Probable nicotinate-nucleotide adenylyltransferase (nadD), Staphylococcus aureus [Q2FGD0]

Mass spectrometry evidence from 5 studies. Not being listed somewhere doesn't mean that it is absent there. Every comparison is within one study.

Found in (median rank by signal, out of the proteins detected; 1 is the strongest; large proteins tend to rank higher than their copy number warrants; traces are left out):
cultured cells | rank 1000 of 1500 (3 studies, 700 to 1300)

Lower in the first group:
crizotinib (0.5x MIC, 1 h) vs untreated — S. aureus Newman cultured in TSB — 1.5× (n=3)
16 h vs 3 h of growth — cells of Staphylococcus aureus USA300 LAC grown in TSB — 1.8× (n=4)